**FMP42 – Protein FMP42, Saccharomyces cerevisiae [Q04991]**

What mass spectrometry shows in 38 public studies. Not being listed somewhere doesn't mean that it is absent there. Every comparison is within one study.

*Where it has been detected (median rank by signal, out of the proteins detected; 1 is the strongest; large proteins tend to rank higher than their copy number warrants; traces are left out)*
* cultured cells — no. 2200 of 3900 (28 studies, middle half 1900 to 2400)

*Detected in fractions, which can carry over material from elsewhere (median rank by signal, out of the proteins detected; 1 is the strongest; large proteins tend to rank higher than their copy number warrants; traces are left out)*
* cultured cells, vacuolar membrane — no. 65 of 2600 (1 study)
* cultured cells, vacuoles — no. 290 of 2000 (2 studies, 250 to 320)
* cultured cells, carbonate-washed membranes — no. 460 of 2900 (1 study)
* cultured cells, 6,000 g pellet — no. 670 of 4000 (1 study)
* cultured cells, mitochondria — no. 760 of 3500 (2 studies, 650 to 860)
* cultured cells, crude membranes — no. 1000 of 3500 (1 study)
* cultured cells, 12,000 g pellet — no. 1100 of 3600 (1 study)

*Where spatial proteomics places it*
* vacuole — yeast cells

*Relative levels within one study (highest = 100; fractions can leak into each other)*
* fractions of cultured cells: carbonate-washed membranes 100, ER membranes, Rtn1 immunoisolation 73, crude membranes 48, whole 17
* fractions of cultured cells: 6,000 g pellet 100, 3,000 g pellet 46, 12,000 g pellet 41, 1,000 g pellet 30, down to 24,000 g pellet 3

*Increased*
* Saccharomyces cerevisiae chemostat cultures at dilution rate 0.2 per hour; nitrogen limitation (C/N 30) vs carbon limitation: 2.5× (n=2)
* Saccharomyces cerevisiae chemostat cultures at dilution rate 0.2 per hour; nitrogen limitation (C/N 50) vs carbon limitation: 2.6× (n=2)
* Saccharomyces cerevisiae chemostat cultures at dilution rate 0.2 per hour; nitrogen limitation (C/N 115) vs carbon limitation: 2.3× (n=2)

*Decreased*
* clarified lysate of Saccharomyces cerevisiae BY4742 cells from log-phase culture; desiccated and rehydrated soluble fraction vs total lysate: 3.6× (n=3)

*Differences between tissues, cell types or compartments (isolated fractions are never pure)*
* Saccharomyces cerevisiae cells expressing Elo3 bait grown in SCD complete medium; Elo3-isolated ER membranes vs whole cell lysate: 11× higher (n=3)
* Saccharomyces cerevisiae cells expressing Rtn1 bait grown in SCD complete medium; Rtn1-isolated ER membranes vs whole cell lysate: 9.4× higher (n=3)

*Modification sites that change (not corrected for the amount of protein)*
* S238 phosphorylation (Q04991): Saccharomyces cerevisiae cells grown in synthetic dextrose complete medium; rapamycin for 1 h vs untreated, in npr1 deletion cells: 2.8× higher (n=3)
* S238 phosphorylation (Q04991): Saccharomyces cerevisiae wild-type cells grown in synthetic dextrose complete medium; nitrogen starvation vs exponential growth, wild type: 2.1× higher (n=6)
* S249 phosphorylation (Q04991): Saccharomyces cerevisiae BY4741 and GAL1-PPZ1 strain cells grown on raffinose and shifted to galactose; Ppz1 overexpression vs wild type, 240 min in galactose: 2.6× lower (n=4)
* S249 phosphorylation (Q04991): Saccharomyces cerevisiae cells grown in synthetic dextrose complete medium; rapamycin for 1 h vs untreated, in npr1 deletion cells: 1.7× lower (n=3)
* S249 phosphorylation (Q04991): Saccharomyces cerevisiae BY4741 cells; starvation vs exponential growth: quantified only in Exponential (n=2)
* S269 phosphorylation (Q04991): Saccharomyces cerevisiae cells grown in synthetic dextrose complete medium; rapamycin for 1 h vs untreated, in npr1 deletion cells: 1.7× lower (n=3)
* S269 phosphorylation (Q04991): Saccharomyces cerevisiae cells grown in SD medium; PKA inhibitor vs untreated, in exponential growth: 2.4× lower (n=3)
* S269 phosphorylation (Q04991): Saccharomyces cerevisiae cells grown in SD medium; 8 days of starvation vs exponential growth, both untreated: quantified only in exponential untreated (n=3)
* S269 phosphorylation (Q04991): Saccharomyces cerevisiae cells grown in SD medium; heat shock vs exponential growth, both untreated: 3.2× lower (n=3)